== TAMALIN Protein TAMALIN in Homo sapiens [Q7Z6J2] ==

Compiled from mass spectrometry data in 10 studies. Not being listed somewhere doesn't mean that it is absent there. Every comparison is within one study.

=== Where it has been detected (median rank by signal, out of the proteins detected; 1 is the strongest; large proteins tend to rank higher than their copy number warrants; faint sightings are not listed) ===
- mature monocyte-derived dendritic cells (Homo sapiens with human herpesvirus 1) | #460 of 3800 (1 study)
- mature monocyte-derived dendritic cells | #520 of 3800 (1 study)
- monocyte-derived mature dendritic cells (Homo sapiens with Human alphaherpesvirus 1) | #760 of 3900 (1 study)
- monocyte-derived mature dendritic cells | #1000 of 3900 (1 study)
- monocyte-derived mature dendritic cells (Homo sapiens with Human alphaherpesvirus 2) | #1300 of 3900 (1 study)
- mature monocyte-derived dendritic cells (Homo sapiens with human herpesvirus 2) | #2100 of 3800 (1 study)
- aortic endothelial cells | #4900 of 8600 (1 study)
- lung endothelial cells | #5000 of 8500 (1 study)
- umbilical vein endothelial cells | #4400 of 6500 (1 study)
- brain endothelial cells | #5100 of 8500 (1 study)
- prefrontal cortex | #5200 of 8500 (1 study)
- cardiac endothelial cells | #5100 of 8400 (1 study)
- HUVEC | #5300 of 8900 (2 studies, 5000 to 5700)
- kidney endothelial cells | #5400 of 8500 (1 study)
- blood outgrowth endothelial cells | #5600 of 8300 (1 study)
- liver endothelial cells | #5700 of 8400 (1 study)
- endothelial colony forming cells | #5800 of 8300 (1 study)

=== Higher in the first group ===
- 8 uM Bortezomib (4 h) vs untreated, proliferative cells, in human IMR90 lung fibroblasts: 1.7x (n=4)
- 8 uM Bortezomib (4 h) vs untreated, senescent cells, in human IMR90 lung fibroblasts: 2.1x (n=4)
- day 3 of neuronal differentiation vs undifferentiated iPSCs, in human KOLF2.1J iPSCs differentiated into neurons in culture: quantified only in day 3 (n=5)
- laminar shear stress vs static, in human umbilical vein endothelial cells (HUVEC) cultured under flow or static conditions: 1.7x (n=4)

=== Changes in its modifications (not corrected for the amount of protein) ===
- T77 phosphorylation (Q7Z6J2): 10% serum (10 min) vs untreated, in human cardiac myocytes (HCM) in culture: 1.5x lower (n=4)
- T77 phosphorylation (Q7Z6J2): 10% serum (10 min) vs untreated, in human ML-1 cells: 2.5x lower (n=4)
- Y237 tyrosine phosphorylation (Q7Z6J2): 3-IB-PP1 (120 min) vs DMSO, in human TMD8 B-cell lymphoma cells expressing analog-sensitive CSK-T266G: 2.1x lower (n=2)
- Y237 tyrosine phosphorylation (Q7Z6J2): CSK inhibitor (15 min) vs DMSO, in human TMD8 B-cell lymphoma cells: 1.8x lower (n=3)
- Y237 tyrosine phosphorylation (Q7Z6J2): CSK inhibitor (120 min) vs DMSO, in human TMD8 B-cell lymphoma cells: 6.2x lower (n=3)